== Niagara Rosada grape berry mesocarp at veraison compared with pre-veraison (rows 1–213 of 855) ==

This compares the mesocarp of berries that are beginning to colour and enlarge (veraison, E-L 35) with that of hard green berries (E-L 33). The material is Niagara Rosada, a table grape derived from a Vitis labrusca × V. vinifera hybrid. At veraison the berry switches from green growth to ripening, which brings softening, sugar import and a decline in photosynthesis.

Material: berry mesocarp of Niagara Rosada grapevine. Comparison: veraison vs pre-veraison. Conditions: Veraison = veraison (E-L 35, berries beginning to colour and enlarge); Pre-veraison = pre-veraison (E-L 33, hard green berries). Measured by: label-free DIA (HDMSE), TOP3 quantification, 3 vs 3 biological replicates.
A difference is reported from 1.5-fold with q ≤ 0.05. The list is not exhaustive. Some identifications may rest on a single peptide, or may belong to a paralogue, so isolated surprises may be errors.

Of 1401 proteins tested, 413 were higher and 442 lower in “Veraison” than in “Pre-veraison”.

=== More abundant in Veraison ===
VIT_02s0025g04330 (Thaumatin-like protein): 300-fold, 3/3 agree; VIT_01s0011g05110 (Bet_v_1 domain-containing protein): 210-fold, 3/3 agree; VIT_05s0094g00280 (chitinase): 160-fold, 3/3 agree; VIT_06s0061g00550 (Xyloglucan endotransglucosylase/hydrolase): 83-fold, 3/3 agree; VIT_19s0093g00190 (Glutathione transferase): 69-fold, 3/3 agree; VIT_07s0005g02710 (DUF7705 domain-containing protein): 63-fold, 3/3 agree; VIT_18s0001g12830 (Mannan endo-1,4-beta-mannosidase): 60-fold, 3/3 agree; VIT_03s0038g03570 (L-ascorbate oxidase-like): 53-fold, 3/3 agree; VIT_02s0025g04310 (Thaumatin-like protein): 43-fold, 3/3 agree; VIT_08s0007g07690 (LRRNT_2 domain-containing protein): 36-fold, 3/3 agree; VIT_17s0000g02480 (EF-hand domain-containing protein): 28-fold, 3/3 agree; grip28 (Putative pectin methylesterase inhibitor): 26-fold, 3/3 agree; VIT_08s0007g03690 (IU_nuc_hydro domain-containing protein): 26-fold, 3/3 agree; VIT_08s0007g06040 (Glucan endo-1,3-beta-D-glucosidase): 21-fold, 3/3 agree; VIT_02s0033g01330 (ACB domain-containing protein): 21-fold, 3/3 agree; VIT_14s0171g00100 (Phytocyanin domain-containing protein): 21-fold, 3/3 agree.
VIT_00s0323g00060 (PMEI domain-containing protein): 21-fold, 3/3 agree; VIT_04s0210g00050 (Str_synth domain-containing protein): 20-fold, 3/3 agree; VIT_03s0063g01330 (Fe2OG dioxygenase domain-containing protein): 17-fold, 3/3 agree; VIT_11s0118g00200 (Sucrose-phosphate synthase): 17-fold, 3/3 agree; VIT_14s0060g00360 (Aminotran_5 domain-containing protein): 15-fold, 3/3 agree; VIT_04s0044g01110 (Alcohol dehydrogenase 1): 15-fold, 3/3 agree; VIT_05s0077g01990 (AB hydrolase-1 domain-containing protein): 15-fold, 3/3 agree; VIT_19s0015g02880 (Glutathione transferase): 15-fold, 3/3 agree; VIT_00s1995g00010 (Phosphoenolpyruvate carboxykinase (ATP)): 14-fold, 3/3 agree; VIT_03s0017g01210 (Protein EXORDIUM-like 2): 12-fold, 3/3 agree; VIT_14s0060g01320 (Usp domain-containing protein): 12-fold, 3/3 agree; VIT_07s0005g00290 (UspA domain-containing protein): 12-fold, 3/3 agree; VIT_19s0014g02460 (Phytocyanin domain-containing protein): 11-fold, 3/3 agree; VIT_04s0044g01620 (RING-type E3 ubiquitin transferase): 11-fold, 3/3 agree; VIT_01s0011g05600 (Gnk2-homologous domain-containing protein): 10-fold, 3/3 agree; VIT_14s0068g01210 (Zerumbone synthase): 10-fold, 3/3 agree.
HT6 (Putative hexose transporter): 8.8-fold, 3/3 agree; VIT_18s0089g00410 (Sucrose-phosphate synthase): 7.9-fold, 3/3 agree; VIT_18s0001g00360 (Phosphoprotein ECPP44): 7.7-fold, 3/3 agree; VIT_09s0002g05250 (Aminotran_1_2 domain-containing protein): 7.7-fold, 3/3 agree; VIT_02s0025g04560 (Amine oxidase): 7.6-fold, 3/3 agree; VIT_11s0118g00420 (Heparanase-like protein 3): 7.3-fold, 3/3 agree; VIT_18s0122g01440 (Acyl-activating enzyme 1, peroxisomal): 7.2-fold, 3/3 agree; VIT_18s0001g01130 (Expansin): 7.1-fold, 3/3 agree; VIT_09s0002g05950 (Cytochrome c domain-containing protein): 7-fold, 3/3 agree; VIT_09s0054g00690 (Legumain prodomain domain-containing protein): 6.8-fold, 3/3 agree; VIT_08s0058g01230 (Non-specific lipid-transfer protein): 6.7-fold, 3/3 agree; VIT_02s0087g00400 (Pectin acetylesterase): 6.5-fold, 3/3 agree; VIT_12s0035g01210 (Cytochrome c domain-containing protein): 6.4-fold, 3/3 agree; VIT_08s0040g01200 (3-oxoacyl-[acyl-carrier-protein] reductase FabG): 6.2-fold, 3/3 agree; VIT_01s0010g02460 (Glyceraldehyde-3-phosphate dehydrogenase): 6-fold, 3/3 agree; VIT_04s0023g00600 (Isopentenyl-diphosphate Delta-isomerase): 6-fold, 3/3 agree.
VIT_19s0014g03130 (DUF3700 domain-containing protein): 5.8-fold, 3/3 agree; VIT_08s0032g00470 (Beta-glucosidase BoGH3B): 5.7-fold, 3/3 agree; VIT_02s0025g03600 (Glutathione peroxidase): 5.7-fold, 3/3 agree; VIT_17s0000g01950 (Dihydropyrimidine dehydrogenase (NADP(+))): 5.6-fold, 3/3 agree; VIT_05s0062g00980 (Aldo_ket_red domain-containing protein): 5.5-fold, 3/3 agree; VIT_10s0003g01360 (Oryzain alpha chain): 5.2-fold, 3/3 agree.

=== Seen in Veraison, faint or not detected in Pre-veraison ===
VIT_06s0004g02560 (Kiwellin): 3/3 replicates; Chi4D (Class IV chitinase): 3/3 replicates; VIT_02s0025g04300 (Thaumatin-like protein): 3/3 replicates; VIT_17s0000g03280 (AAI domain-containing protein): 3/3 replicates; VIT_14s0081g00030 (Pathogenesis-related protein 4): 3/3 replicates; VIT_14s0066g01210 (Carbonic anhydrase): 3/3 replicates; VIT_17s0000g05600 ((-)-isopiperitenol/(-)-carveol dehydrogenase, mitochondrial): 3/3 replicates; VIT_15s0021g02700 (Expansin-B2): 3/3 replicates; VIT_19s0015g02680 (Glutathione transferase): 3/3 replicates; VIT_18s0001g11930 (Pathogenesis-related protein 5): 3/3 replicates; VIT_18s0001g06060 (Glycosyltransferase N-terminal domain-containing protein): 3/3 replicates; VIT_09s0018g01490 (Methanol O-anthraniloyltransferase): 3/3 replicates; VIT_00s0323g00070 (PMEI domain-containing protein): 3/3 replicates; VIT_14s0060g02260 (AAA domain-containing protein): 3/3 replicates; VIT_11s0118g00370 (Fe2OG dioxygenase domain-containing protein): 3/3 replicates; VIT_14s0068g01760 (Uncharacterized protein): 3/3 replicates.
VIT_18s0001g01080 (Thioredoxin-like fold domain-containing protein): 3/3 replicates; VIT_07s0005g00170 (Stress-related protein): 3/3 replicates; VIT_11s0016g04920 (Uncharacterized protein): 3/3 replicates; VIT_02s0234g00100 (Ubiquitin carboxyl-terminal hydrolase): 3/3 replicates; VIT_00s0274g00080 (NAD(P)H dehydrogenase (quinone)): 3/3 replicates; VIT_15s0046g03040 (ADF-H domain-containing protein): 3/3 replicates; VIT_05s0020g03860 (Hcy-binding domain-containing protein): 3/3 replicates; VIT_11s0016g02200 (Beta-galactosidase): 3/3 replicates; VIT_17s0000g05580 ((-)-isopiperitenol/(-)-carveol dehydrogenase, mitochondrial): 3/3 replicates; VIT_08s0007g02770 (M20_dimer domain-containing protein): 3/3 replicates; VIT_11s0052g00320 (Calcium-transporting ATPase): 3/3 replicates; VIT_04s0023g03600 (Rhodanese domain-containing protein): 3/3 replicates; VIT_18s0001g13790 (Cytochrome P450 83B1): 3/3 replicates; VIT_05s0020g02540 (DLH domain-containing protein): 3/3 replicates; VIT_10s0003g02760 (Coatomer subunit zeta): 3/3 replicates; VIT_09s0002g00580 (GDSL esterase/lipase 1): 3/3 replicates.
VIT_14s0066g02370 (E2F/DP family winged-helix DNA-binding domain-containing protein): 3/3 replicates; VIT_05s0077g01550 (Bet_v_1 domain-containing protein): 3/3 replicates; VIT_00s0199g00220 (PFK domain-containing protein): 3/3 replicates; VIT_00s0186g00080 (Small ubiquitin-related modifier): 3/3 replicates; VIT_10s0003g04990 (Protein kinase domain-containing protein): 3/3 replicates; VIT_03s0063g01210 (Fe2OG dioxygenase domain-containing protein): 3/3 replicates; VIT_17s0000g06360 (Expansin): 3/3 replicates; VIT_01s0011g03670 (Aspergillus nuclease S(1)): 3/3 replicates; VIT_08s0007g07600 (Pyruvate kinase): 3/3 replicates; VIT_13s0073g00550 (Glyco_hydro_3 domain-containing protein): 3/3 replicates; VIT_08s0007g07750 (endo-polygalacturonase): 3/3 replicates; VIT_01s0011g05120 (Bet_v_1 domain-containing protein): 3/3 replicates; VIT_08s0007g07770 (endo-polygalacturonase): 3/3 replicates; VIT_08s0040g03040 (GST N-terminal domain-containing protein): 3/3 replicates; VIT_14s0030g01970 (Aldo_ket_red domain-containing protein): 3/3 replicates; VIT_17s0000g06620 (Protein kinase domain-containing protein): 3/3 replicates.
VIT_07s0104g00610 (Glutamine synthetase): 3/3 replicates.

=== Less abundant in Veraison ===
F3H (Flavanone 3-hydroxylase): 100-fold, 3/3 agree; VIT_15s0048g00370 (Transketolase): 49-fold, 3/3 agree; ANR (Anthocyanidin reductase ((2S)-flavan-3-ol-forming)): 41-fold, 2/2 agree; VIT_05s0102g00710 (PfkB domain-containing protein): 30-fold, 3/3 agree; cpn21 (Chloroplast chaperonin 21): 27-fold, 3/3 agree; VIT_14s0060g00480 (S-adenosylmethionine synthase): 24-fold, 3/3 agree; VIT_16s0022g02200 (Subtilisin-like protease SBT1.3): 22-fold, 3/3 agree; VIT_09s0018g01870 (D-3-phosphoglycerate dehydrogenase): 20-fold, 3/3 agree; VIT_17s0000g02010 (Protein kinase domain-containing protein): 18-fold, 3/3 agree; VIT_17s0000g08390 (1-deoxy-D-xylulose-5-phosphate reductoisomerase): 16-fold, 3/3 agree; VIT_07s0031g00920 (Inositol-3-phosphate synthase): 16-fold, 3/3 agree; VIT_19s0014g03190 (Fiber protein Fb34): 14-fold, 2/2 agree; VIT_02s0109g00080 (Phosphoribulokinase): 14-fold, 3/3 agree.
VIT_18s0001g14310 (Fe2OG dioxygenase domain-containing protein): 13-fold, 3/3 agree; VIT_12s0028g00320 (Chlorophyll a-b binding protein, chloroplastic): 13-fold, 3/3 agree; VIT_06s0004g05180 (ATPase_AAA_core domain-containing protein): 13-fold, 3/3 agree; VIT_18s0001g06250 (Phospho-2-dehydro-3-deoxyheptonate aldolase): 13-fold, 3/3 agree; ANS (Anthocyanidin synthase): 12-fold, 3/3 agree; VIT_08s0040g01140 (Carboxypeptidase): 12-fold, 2/2 agree; VIT_04s0023g03510 (Ferredoxin--NADP reductase, chloroplastic): 12-fold, 3/3 agree; VIT_13s0067g03820 (Chalcone-flavonone isomerase family protein): 11-fold, 3/3 agree; VIT_06s0004g02900 (4-hydroxy-3-methylbut-2-en-1-yl diphosphate synthase (ferredoxin), chloroplastic): 10-fold, 3/3 agree; VIT_17s0000g04490 (Rhodanese domain-containing protein): 10-fold, 3/3 agree; VIT_05s0077g01670 (Bet_v_1 domain-containing protein): 10-fold, 3/3 agree; VIT_15s0046g00360 (Peptidase A1 domain-containing protein): 10-fold, 3/3 agree; VIT_05s0077g01210 (dihydrolipoyl dehydrogenase): 9.2-fold, 2/2 agree.
VIT_18s0001g03430 (Fe2OG dioxygenase domain-containing protein): 9.1-fold, 2/2 agree; VIT_19s0177g00310 (Tryptophan synthase): 9-fold, 3/3 agree; VIT_13s0067g02870 (Chalcone-flavonone isomerase family protein): 8.9-fold, 3/3 agree; VIT_18s0001g07960 (Serine hydroxymethyltransferase): 8.9-fold, 3/3 agree; VIT_12s0028g01800 (60S ribosomal protein L11): 8.9-fold, 3/3 agree; VIT_05s0094g01160 (Enoyl reductase (ER) domain-containing protein): 8.6-fold, 2/2 agree; VIT_01s0010g00680 (HATPase_c domain-containing protein): 8.5-fold, 3/3 agree; VIT_03s0038g04490 (diaminopimelate decarboxylase): 7.9-fold, 3/3 agree; VIT_18s0001g07340 (Peptidase A1 domain-containing protein): 7.8-fold, 2/2 agree; VIT_11s0016g00470 (Sucrose synthase): 7.7-fold, 3/3 agree; VIT_08s0032g00890 (Fn3_like domain-containing protein): 7.5-fold, 3/3 agree; VIT_10s0003g00890 (Mg-protoporphyrin IX chelatase): 7.4-fold, 3/3 agree; VIT_18s0001g00290 (4-coumarate--CoA ligase-like 5): 7.4-fold, 3/3 agree.
VIT_08s0007g01700 (Mitochondrial uncoupling protein 1): 7.4-fold, 2/2 agree; VIT_05s0020g04480 (Pyruvate kinase): 7.2-fold, 2/2 agree; VIT_14s0060g02340 (Luminal-binding protein 5): 7.1-fold, 3/3 agree; VIT_18s0001g03660 (ACT domain-containing protein): 7.1-fold, 3/3 agree; VIT_06s0061g00750 (Superoxide dismutase): 7-fold, 3/3 agree; VIT_17s0000g09680 (RRM domain-containing protein): 6.9-fold, 3/3 agree; VIT_06s0004g00240 (RuBisCO large subunit-binding protein subunit beta, chloroplastic): 6.9-fold, 3/3 agree; VIT_19s0014g00160 (Chlorophyll a-b binding protein, chloroplastic): 6.7-fold, 3/3 agree; VIT_07s0031g00980 (Aminotran_1_2 domain-containing protein): 6.7-fold, 3/3 agree; VIT_19s0015g00920 (Heterogeneous nuclear ribonucleoprotein 27C): 6.4-fold, 2/2 agree; VIT_14s0066g02550 (Plasma membrane ATPase): 6.4-fold, 3/3 agree; VIT_04s0043g00720 (Pyruvate dehydrogenase E1 component subunit beta): 6.3-fold, 3/3 agree; VIT_18s0001g00810 (Methyltransferase): 6.2-fold, 3/3 agree.
VIT_01s0026g00570 (Bet_v_1 domain-containing protein): 6.1-fold, 3/3 agree; VIT_13s0064g00170 (Ribosomal protein): 6.1-fold, 2/2 agree; VIT_09s0002g00810 ((S)-2-hydroxy-acid oxidase): 6.1-fold, 3/3 agree.

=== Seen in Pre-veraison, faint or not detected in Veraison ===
VIT_00s0333g00040 (VOC domain-containing protein): 3/3 replicates; VIT_19s0014g03160 (NADPH-protochlorophyllide oxidoreductase): 3/3 replicates; VIT_06s0004g08150 (Trans-cinnamate 4-monooxygenase): 3/3 replicates; CHS (Chalcone synthase): 3/3 replicates; VIT_17s0000g09370 (Elongation factor Tu): 3/3 replicates; VIT_05s0020g01180 (AAA domain-containing protein): 3/3 replicates; VIT_00s0480g00060 (Tyrosinase_Cu-bd domain-containing protein): 3/3 replicates; CHS3 (Chalcone synthase): 3/3 replicates; VIT_11s0037g00570 (Spermidine hydroxycinnamoyl transferase): 3/3 replicates; VIT_00s0346g00080 (PKS_ER domain-containing protein): 3/3 replicates; VIT_00s0615g00020 (PKS_ER domain-containing protein): 3/3 replicates; VIT_18s0001g02550 (Delta-aminolevulinic acid dehydratase): 3/3 replicates; VIT_08s0007g07260 (Tubulin alpha chain): 3/3 replicates; VIT_18s0001g09360 (Subtilisin-like protease SBT1.7): 3/3 replicates; VIT_06s0004g02620 (Phenylalanine ammonia-lyase): 3/3 replicates; VIT_06s0004g01750 (LRRNT_2 domain-containing protein): 3/3 replicates; VIT_16s0050g00080 (Remorin): 3/3 replicates; VIT_15s0046g02000 (Polygalacturonase): 3/3 replicates; VIT_04s0044g01670 (Methyltransferase PMT26): 3/3 replicates; VIT_14s0108g01330 (Chorismate mutase): 3/3 replicates; VIT_01s0026g00220 (Aldedh domain-containing protein): 3/3 replicates; VIT_00s0759g00010 (Hydroxymethylbilane synthase): 3/3 replicates; VIT_11s0103g00550 (Subtilisin-like protease SBT2.5): 3/3 replicates; VIT_09s0018g01190 (Shikimate O-hydroxycinnamoyltransferase): 3/3 replicates; VIT_09s0002g02240 (Chaperonin CPN60-like 2, mitochondrial): 3/3 replicates; VIT_02s0025g01000 (V-type proton ATPase subunit E): 3/3 replicates; VIT_12s0057g01310 (O-fucosyltransferase family protein): 3/3 replicates; VIT_16s0050g00830 (BAHD acyltransferase DCR): 3/3 replicates; VIT_01s0026g00990 (Pyruvate dehydrogenase E1 component subunit alpha): 3/3 replicates.
VIT_08s0007g07070 (RNA helicase): 3/3 replicates; VIT_19s0090g01000 (Uncharacterized protein): 3/3 replicates; VIT_09s0018g02110 (O-fucosyltransferase family protein): 3/3 replicates; VIT_13s0019g03350 (Sedoheptulose-1,7-bisphosphatase, chloroplastic): 3/3 replicates; VIT_16s0050g02180 (Pyruvate kinase): 3/3 replicates; VIT_08s0040g00390 (Magnesium-protoporphyrin IX monomethyl ester (oxidative) cyclase): 3/3 replicates; VIT_19s0014g04710 (MORF/ORRM1/DAG-like MORF domain-containing protein): 3/3 replicates; VIT_17s0000g06960 (UDP-glucose 6-dehydrogenase): 3/3 replicates; VIT_12s0059g00270 (NADPH-protochlorophyllide oxidoreductase): 3/3 replicates; VIT_08s0040g01710 (Phenylalanine ammonia-lyase): 3/3 replicates; VIT_03s0091g00040 (Glycosyltransferase): 3/3 replicates; VIT_13s0067g02450 (Uroporphyrinogen decarboxylase): 3/3 replicates; accD (Acetyl-coenzyme A carboxylase carboxyl transferase subunit beta, chloroplastic): 3/3 replicates; VIT_18s0041g01230 (Stromal 70 kDa heat shock-related protein, chloroplastic): 3/3 replicates; VIT_17s0000g01840 (3-oxoacyl-[acyl-carrier-protein] reductase): 3/3 replicates; VIT_07s0005g02540 (Protoporphyrinogen oxidase): 3/3 replicates; VIT_17s0000g06050 (Methyltransferase): 3/3 replicates; VIT_01s0011g03090 (Allene-oxide cyclase): 3/3 replicates; VIT_19s0093g00510 ((S)-2-hydroxy-acid oxidase): 3/3 replicates; VIT_08s0007g07800 (Ras-related protein RABA4d): 3/3 replicates; VIT_10s0071g00850 (DUF6817 domain-containing protein): 3/3 replicates; VIT_05s0094g00150 (Membrane-associated 30 kDa protein, chloroplastic): 3/3 replicates; VIT_18s0001g02490 (Polyadenylate-binding protein): 3/3 replicates; VIT_17s0000g01290 (UDP-arabinopyranose mutase): 3/3 replicates; VIT_09s0002g00820 ((S)-2-hydroxy-acid oxidase): 3/3 replicates; VIT_01s0011g06610 (Glutamate decarboxylase): 3/3 replicates.

The largest increases are in pathogenesis-related proteins: thaumatin-like proteins, chitinases, PR-4, PR-5 and kiwellin. Cell-wall loosening proteins also rise, including expansins, xyloglucan endotransglucosylase/hydrolase and pectin methylesterase inhibitors, as do sucrose-phosphate synthase and PEP carboxykinase. Falling are enzymes of the early flavonoid and proanthocyanidin pathway (chalcone synthase, chalcone isomerase, flavanone 3-hydroxylase, anthocyanidin reductase) and chloroplast proteins such as phosphoribulokinase and chlorophyll a-b binding protein.